== AP1B1, AP complex subunit beta, Sus scrofa ==

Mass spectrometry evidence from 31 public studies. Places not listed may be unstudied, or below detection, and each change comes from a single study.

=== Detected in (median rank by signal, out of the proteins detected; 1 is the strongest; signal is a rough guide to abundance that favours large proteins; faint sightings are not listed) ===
  pituitary gland	no. 200 of 6400 (1 study)
  endometrium	no. 240 of 5100 (1 study)
  airway leukocytes	no. 250 of 2400 (1 study)
  jejunum (Sus scrofa domesticus with Porcine epidemic diarrhea virus)	no. 210 of 1300 (1 study)
  jejunum	no. 230 of 1300 (1 study)
  ileal contents	no. 110 of 270 (1 study)
  caudate nucleus	no. 570 of 5100 (1 study)
  cerebral cortex	no. 560 of 4600 (1 study)
  pancreatic ductal organoids	no. 760 of 8300 (1 study)
  peripheral blood mononuclear cells	no. 440 of 2800 (1 study)
  kidney	no. 480 of 3300 (1 study)
  stomach pylorus	no. 460 of 3000 (1 study)
  proximal colon	no. 530 of 3500 (1 study)
  ileum	no. 530 of 3300 (1 study)
  jejunum	no. 570 of 3500 (1 study)
  pancreas	no. 820 of 6500 (2 studies, 700 to 940)
  small intestine submucosa	no. 380 of 1300 (1 study)
  vocal fold	no. 440 of 1600 (1 study)
  IPEC-J2 cells	no. 530 of 2000 (1 study)
  duodenum	no. 710 of 3500 (1 study)
  anterior pituitary cells	no. 960 of 6400 (1 study)
  lung lower lobe	no. 700 of 3200 (1 study)
  stomach fundus	no. 630 of 2400 (1 study)
  lung upper lobe	no. 710 of 2900 (1 study)
  lung	no. 910 of 4200 (2 studies, 810 to 1000)
  liver	no. 890 of 3700 (2 studies, 840 to 950)
  IPEC-J2 cells (Sus scrofa with Salmonella enterica)	no. 670 of 2100 (1 study)
  lung	no. 1100 of 4600 (1 study)
  blood plasma	no. 510 of 1000 (1 study)
  breast	no. 760 of 2200 (1 study)
  distal colon	no. 960 of 3200 (1 study)
  cecum	no. 1000 of 3500 (1 study)
  longissimus dorsi muscle	no. 1400 of 5100 (1 study)
  oocytes	no. 870 of 1700 (1 study)
  heart	no. 1100 of 2400 (1 study)
  left atrium	no. 1700 of 5200 (1 study)
  skeletal muscle	no. 1400 of 3000 (1 study)
  right atrium	no. 1900 of 5200 (1 study)
  artery	no. 1300 of 2100 (1 study)
  right ventricle	no. 2100 of 5000 (1 study)
  left ventricle	no. 2100 of 5000 (1 study)
  heart left ventricle	no. 1800 of 3500 (1 study)

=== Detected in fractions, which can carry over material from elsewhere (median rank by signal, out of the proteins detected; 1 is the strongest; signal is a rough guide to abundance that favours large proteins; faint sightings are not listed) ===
  gastric parietal cells, tubulovesicles	no. 260 of 2400 (1 study)
  gastric parietal cells, stimulation-associated vesicles	no. 270 of 2400 (1 study)
  liver, microsomes	no. 260 of 1600 (1 study)
  liver, microsomes	no. 370 of 1800 (1 study)